**rps-24 (Small ribosomal subunit protein eS24), Caenorhabditis elegans [Q1XFY9]**

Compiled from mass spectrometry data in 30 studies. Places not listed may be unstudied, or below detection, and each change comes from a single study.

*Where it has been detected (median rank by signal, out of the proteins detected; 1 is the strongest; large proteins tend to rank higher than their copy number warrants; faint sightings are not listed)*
whole organism — no. 86 of 4100 (6 studies, 33 to 690)
gonad — no. 82 of 2500 (1 study)
adult worm — no. 75 of 2100 (1 study)
whole worm — no. 75 of 1400 (1 study)
embryo — no. 93 of 1900 (1 study)
intestine — no. 100 of 2100 (1 study)
whole body — no. 160 of 4700 (7 studies, 61 to 480)
larva — no. 180 of 3300 (1 study)
L4 larva — no. 170 of 1700 (1 study)
whole animal — no. 370 of 4700 (4 studies, 200 to 610)
germline — no. 150 of 720 (1 study)
dauer larva — no. 540 of 3100 (1 study)
young adult — no. 540 of 3000 (4 studies, 150 to 1200)

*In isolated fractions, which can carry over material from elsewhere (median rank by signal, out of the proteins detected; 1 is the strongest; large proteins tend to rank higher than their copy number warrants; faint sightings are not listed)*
whole animal, polysomes — no. 70 of 2900 (1 study)
whole animal, insoluble fraction — no. 140 of 3900 (1 study)
whole-animal lysate, soluble fraction — no. 260 of 4000 (1 study)
whole-animal lysate, insoluble fraction — no. 320 of 2700 (1 study)

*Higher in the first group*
whole daf-2(e1370) mutant Caenorhabditis elegans larvae | L3 larvae (exiting dauer) vs dauer larvae | 4.4-fold (n=3)
insoluble fraction of lysate from non-synchronized hsp-17 deletion Caenorhabditis elegans heated at 37 °C | added Sip1 vs no added chaperone | 1.7-fold (n=4)

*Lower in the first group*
single whole adult Caenorhabditis elegans worms | adult day 10 vs adult day 1 | 2.5-fold (n=10)
single whole adult Caenorhabditis elegans worms | adult day 5 vs adult day 1 | 1.7-fold (n=11)
single whole aged Caenorhabditis elegans worms | mobility class C vs mobility class B | 1.7-fold (n=10)
insoluble protein aggregates from Caenorhabditis elegans | day 6 vs day 0, wild type | 2.3-fold (n=3)
whole adult C. elegans worms | day 5 vs day 1 of adulthood, wild type | 1.9-fold (n=4)
whole adult C. elegans worms | day 15 vs day 1 of adulthood, wild type | 2-fold (n=4)
whole adult Caenorhabditis elegans worms fed E. coli HT115 | tif-1A RNAi vs control RNAi at adult day 12 | 1.8-fold (n=5)
whole adult Caenorhabditis elegans worms fed E. coli HT115 | adult day 12 vs adult day 2, both control RNAi | 1.8-fold (n=5)
whole 4-day-old adult Caenorhabditis elegans EG1285 unc-47p::GFP GABAergic reporter worms | 200 µg/mL silica nanoparticles vs water mock control | 1.6-fold (n=6)

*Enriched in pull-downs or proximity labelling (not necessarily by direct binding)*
GFP-Trap pull-downs from Caenorhabditis elegans | GCN-1 pull-down vs N2 control | 2.6-fold (n=3)